Polar metabolites in serum of mice on a control diet (positive-mode, early-eluting UPLC-MS)

Serum was taken from C57BL/6 mice fed a standard control diet for three weeks, the comparison group in a study of dietary galactooligosaccharides (GOS). GOS are prebiotic sugars that humans and mice cannot digest but that colonic bacteria ferment. The study focused on bacterial breakdown products of tryptophan that reach the blood. This panel covers polar compounds such as amino acids, acylcarnitines, nucleosides and their modified forms.

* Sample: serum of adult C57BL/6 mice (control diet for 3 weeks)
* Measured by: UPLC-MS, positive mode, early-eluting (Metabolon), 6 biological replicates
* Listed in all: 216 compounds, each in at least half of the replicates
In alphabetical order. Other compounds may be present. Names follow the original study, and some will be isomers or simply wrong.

compound	detected in
1-Methyl-4-imidazoleacetic acid	6/6
1-Methyl-5-imidazoleacetic acid	6/6
1-Methyladenosine	6/6
1-Methylhistamine	6/6
1-Methylhistidine	6/6
1-Methylinosine	6/6
1-Methylnicotinamide	6/6
1-Pyrroline-5-carboxylic acid	6/6
1-Ribosylimidazoleacetic acid (tentative)	6/6
2'-O-Methylcytidine	6/6
2-Aminoheptanoic acid	6/6
2-Hydroxyglutaric acid	6/6
2-Oxoarginine (tentative)	6/6
3-Amino-2-piperidone	6/6
3-Aminoisobutyric acid	6/6
3-Hydroxyhexanoylcarnitine	6/6
3-Hydroxyisovalerylcarnitine	6/6
3-Methylcrotonylglycine	6/6
3-Methylcytidine	6/6
3-Methylhistidine	6/6
3-Phosphoglyceric acid	6/6
3-Ureidopropionic acid	6/6
4-Acetamidobutanoic acid	6/6
4-Guanidinobutanoic acid	6/6
4-Hydroxybutyric acid	6/6
5'-Methylthioadenosine	6/6
5-(Galactosylhydroxy)lysine	5/6
5-Aminovaleric acid	6/6
5-Aminovaleric acid betaine	6/6
5-Hydroxylysine	6/6
5-Methylcytidine	6/6
5-Methyldeoxycytidine	6/6
5-Methylthioribose (tentative)	6/6
7-Methylguanine	6/6
Adenine	6/6
Adenosine	6/6
ADMA or SDMA	6/6
Alanine	6/6
AMP	6/6
Anserine	6/6
Anthranilic acid	6/6
Arginine	6/6
Argininic acid (tentative)	6/6
Argininosuccinic acid	6/6
Asparagine	6/6
Aspartic acid	6/6
beta-Alanine	6/6
Betaine	6/6
CAR 2:0	6/6
CAR 3:0	6/6
CAR 4:0	6/6
CAR 4:0;DC	4/6
CAR 4:0;OH	6/6
CAR 5:0	6/6
CAR 5:0;DC	6/6
CAR 6:0	6/6
CAR 6:0;DC	6/6
CAR 6:0;OH	3/6
Carboxyethyl-GABA	6/6
Carnitine	6/6
Carnosine	6/6
Choline	6/6
Citrulline	6/6
CMP	6/6
Creatine	6/6
Creatinine	6/6
Cystathionine	6/6
Cysteine	6/6
Cysteine-glutathione disulfide	6/6
Cysteinesulfinic acid	6/6
Cysteinylglycine disulfide (tentative)	6/6
Cystine	6/6
Cytidine	6/6
Cytosine	6/6
Deoxycarnitine	6/6
Deoxycytidine	6/6
Dihydrothymine	6/6
Dihydroxyacetone phosphate	6/6
Dimethylglycine	6/6
Ergothioneine	6/6
Ethyl alpha-glucopyranoside	4/6
Formiminoglutamic acid	6/6
Fructosyllysine	6/6
gamma-Glutamyl-epsilon-lysine	6/6
gamma-Glutamylalanine	3/6
gamma-Glutamylcitrulline (tentative)	6/6
gamma-Glutamylglutamic acid	6/6
gamma-Glutamylglutamine	6/6
gamma-Glutamylglycine	6/6
gamma-Glutamylhistidine	6/6
gamma-Glutamylisoleucine (tentative)	6/6
gamma-Glutamylleucine	6/6
gamma-Glutamyllysine	6/6
gamma-Glutamylmethionine	6/6
gamma-Glutamylphenylalanine	6/6
gamma-Glutamylserine	6/6
gamma-Glutamylthreonine	6/6
gamma-Glutamyltryptophan	4/6
gamma-Glutamyltyrosine	6/6
gamma-Glutamylvaline	6/6
Glutamic acid	6/6
Glutamine	6/6
Glutathione disulfide	6/6
Glycerol 3-phosphate	6/6
Glycerophosphocholine	6/6
Glycerophosphoserine (tentative)	6/6
Glycine	6/6
Glycylvaline	6/6
GMP	6/6
Guanidoacetic acid	6/6
Hercynine (tentative)	6/6
Histamine	6/6
Homoarginine	6/6
Homocitrulline	4/6
Homostachydrine (tentative)	5/6
Hydroxyasparagine (tentative)	6/6
Hydroxytrimethyllysine (tentative)	6/6
Imidazoleacetic acid	6/6
Imidazolelactic acid	6/6
Imidazolepropionic acid	6/6
IMP	6/6
Indoleacetic acid	6/6
Indolelactic acid	6/6
Indolepropionic acid	6/6
Isocitric acid	6/6
Isoleucine	6/6
Kynurenine	6/6
Leucine	6/6
Lysine	6/6
Methionine	6/6
Methionine sulfone	6/6
Methionine sulfoxide	6/6
Methyl indole-3-acetate	6/6
Methylphosphate	6/6
Mevalonolactone	6/6
N,N,N-Trimethyl-alanylproline betaine	6/6
N,N-Dimethylalanine	4/6
N-Acetyl-1-methylhistidine (tentative)	6/6
N-Acetyl-3-methylhistidine (tentative)	6/6
N-Acetylarginine	6/6
N-Acetylasparagine	6/6
N-Acetylaspartylglutamic acid	6/6
N-Acetylcarnosine	6/6
N-Acetylglucosamine or N-Acetylgalactosamine	6/6
N-Acetylglucosaminylasparagine	6/6
N-Acetylglutamic acid	6/6
N-Acetylglutamine	6/6
N-Acetylhistidine	6/6
N-Acetylisoputreanine	3/6
N-Acetylkynurenine	3/6
N-Acetylmethionine sulfoxide	6/6
N-Acetylproline	6/6
N-Acetylputrescine	6/6
N-alpha-Acetylornithine	4/6
N-Glycolylneuraminic acid	6/6
N-Methylproline	6/6
N-Monomethylarginine	6/6
N1-Acetylspermidine or N8-Acetylspermidine	6/6
N1-Methyl-2-pyridone-5-carboxamide	6/6
N1-Methyl-4-pyridone-3-carboxamide	6/6
N2,N2-Dimethylguanosine	6/6
N2-Acetyl-N6,N6-dimethyllysine	6/6
N4-Acetylcytidine	5/6
N6,N6,N6-Trimethyllysine	6/6
N6,N6-Dimethyllysine	6/6
N6-Carboxymethyllysine	6/6
N6-Methyllysine	6/6
Nicotinamide	6/6
Nicotinamide N-oxide	6/6
Nicotinamide riboside	6/6
Nicotinic acid riboside	6/6
NMN	4/6
Ophthalmic acid	6/6
Ornithine	6/6
Oxindole	6/6
Pantothenic acid	6/6
Phenylacetylglycine	6/6
Phenylalanine	6/6
Phosphate	6/6
Phosphocholine	6/6
Picolinic acid	6/6
Picolinoylglycine	6/6
Pimeloylcarnitine or 3-Methyladipoylcarnitine	6/6
Pipecolic acid	6/6
Pro-Hyp-Pro	6/6
Proline	6/6
Prolylglycine	6/6
Putrescine	6/6
Pyridoxal	6/6
Pyridoxamine	4/6
Pyroglutamine (tentative)	6/6
Quinolinic acid	6/6
S-Methylmethionine	6/6
Sarcosine	6/6
Serine	6/6
Serotonin	6/6
Spermidine	6/6
Spermine	5/6
Stachydrine	6/6
Succinylcarnitine	6/6
Thiamine	6/6
Thiamine monophosphate	6/6
Thioproline	6/6
Threonine	6/6
Tiglylglycine	6/6
trans-4-Hydroxyproline	6/6
Trigonelline	6/6
Trimethylamine N-oxide	6/6
Tryptophan	6/6
Tyrosine	6/6
UMP	6/6
Uracil	6/6
Urea	6/6
Urocanic acid	6/6
Valine	6/6
Xanthurenic acid	6/6

Several tryptophan products of gut bacteria appear in this serum, including indoleacetic acid, methyl indole-3-acetate, indolepropionic acid and indolelactic acid, alongside host kynurenine-pathway metabolites such as kynurenine and quinolinic acid. Trimethylamine N-oxide, which the liver makes from bacterially produced trimethylamine, was also detected.